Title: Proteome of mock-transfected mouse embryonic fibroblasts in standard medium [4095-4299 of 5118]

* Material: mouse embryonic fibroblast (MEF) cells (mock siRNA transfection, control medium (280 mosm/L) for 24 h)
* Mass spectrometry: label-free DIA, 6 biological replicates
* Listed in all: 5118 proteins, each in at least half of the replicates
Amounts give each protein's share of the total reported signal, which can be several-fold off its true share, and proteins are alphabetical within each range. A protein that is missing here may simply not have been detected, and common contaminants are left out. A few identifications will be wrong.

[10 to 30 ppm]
Abhd6; Ankzf1; Ccz1; Cgas; Cog4; Coq9; Cxxc1; Fam76a; Fbxo22; Fndc3a.
Gopc; Hbs1l; Kif3a; Maco1; Mpdu1; Nfrkb; Nkrf; Nt5c3a; Nt5c3b; Ppfia2.
Rbis; Rnaseh2c; Runx1; Sos1; Tacc3; Taf6; Tk1; Trappc11; Trappc2l; Trim59.
Ttc3; Znfx1.

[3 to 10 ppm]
Acot2; Acot8; Acox3; Acsl1; Adar; Adh7; Ago1; Amacr; Ambra1; Ankrd13a; Aplf; Araf; Arid4b; Ate1; Atg2b; B4galt5; Bfar; Bnc1; Bst2; Card19; Cav2; Ccnt2; Cdc123; Cdca5; Cdk12; Cdkn1b; Cdr2l; Cep43; Cnot4.
Cnpy4; Col16a1; Coq3; Ctu2; Cuedc2; Cystm1; D17h6s53e; Dcun1d5; Dennd2b; Dip2a; Disp1; Dock6; Dr1; Drosha; Dtl; Dusp3; Dym; Edem3; Ehbp1; Eif1ax; Exog; Fam20b; Fhip2a; Galm; Gmeb2; Gmip; Gorab; Gramd4; Heatr5a.
Hira; Hmbox1; Igf1r; Inpp5a; Iqsec1; Isca1; Isg20l2; Jmjd6; Kat6a; Kcmf1; Kdm1b; Kiaa1671; Kif14; Kifbp; Kmt2d; Lactb; Laptm4a; Ldlrap1; Lmbrd2; Lpcat1; Lrrc58; Ltbp3; Maea; Mapk7; Mcts1; Med18; Med22; Mef2d; Mid1ip1.
Mrgbp; Mrpl10; Mrps11; Mtss1; Ncoa3; Nfia; Nme4; Nr2c2; Nsmce3; Nsun5; Ntan1; Nup42; Oard1; Orc4; Osbpl3; Pank3; Pank4; Parg; Parp2; Patl1; Pcbp4; Pfdn5; Phlda3; Piezo1; Pigt; Pik3c2a; Pik3r4; Plxna1; Pou2f1.
Prpf39; Ptpmt1; Ptpn14; Ptpn9; Q3UE31 (Uncharacterized protein KIAA0930 homolog); Q8VCE4 (Uncharacterized protein C9orf40 homolog); Rab22a; Rabep1; Rabl3; Rbm47; Rdh13; Rhpn2; Rilpl2; Rnd3; Rnf128; RO60; Rprd2; Rptor; Scaf1; Scaf4; Sema3e; Serpina3g; Sirt2; Skp2; Skt; Slu7; Smad3; Smc6; Spc25.
Syde1; Tapt1; Terf2ip; Tgfb2; Tm9sf1; Tmem131; Tmem201; Tnfaip8; Tprn; Trim24; Tsr2; Ttf2; Txnrd2; Ubqln4; Usp30; Vps28; Wars2; Wwp2; Yeats2; Yju2; Zfand2b; Zgpat; Zmym2; Znf598; Znf609; Znf771; Zwilch; Zyg11b.